Gallus gallus RAE1 (Rae1 protein homolog)

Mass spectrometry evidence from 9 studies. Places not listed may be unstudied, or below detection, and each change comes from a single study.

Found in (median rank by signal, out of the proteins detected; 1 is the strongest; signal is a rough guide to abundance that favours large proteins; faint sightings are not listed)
- DT40 cells	rank 780 of 5100 (2 studies, 520 to 1000)
- bursa of Fabricius (Gallus gallus with Reticuloendotheliosis virus)	rank 820 of 5600 (1 study)
- embryonic fibroblasts	rank 960 of 2300 (1 study)
- brain	rank 1800 of 6300 (1 study)
- chondrogenic micromass culture	rank 1800 of 5900 (1 study)
- midbrain	rank 2400 of 5800 (1 study)
- liver	rank 2800 of 5300 (1 study)

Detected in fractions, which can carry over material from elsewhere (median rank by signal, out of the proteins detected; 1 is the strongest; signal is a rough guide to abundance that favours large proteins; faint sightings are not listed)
- DT40 cells, chromatin	rank 870 of 4200 (1 study)

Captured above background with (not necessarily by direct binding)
- anti-GFP pull-down of PCM1-GFP vs IgG control pull-down [pull-downs of centriolar satellites from sucrose gradient fractions of chicken DT40 cells expressing PCM1-GFP]: 18x (n=5)
- anti-GFP pull-down of PCM1-GFP vs IgG control pull-down, in STIL knockout cells [pull-downs of centriolar satellites from sucrose gradient fractions of chicken STIL knockout DT40 cells expressing PCM1-GFP]: 8.1x (n=4)

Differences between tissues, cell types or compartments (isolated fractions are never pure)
- migrasomes (collagen) vs cell body [Gallus gallus embryo cells]: 2.1x lower (n=3)
- migrasomes (trypsin) vs cell body [Gallus gallus embryo cells]: 2.1x lower (n=2)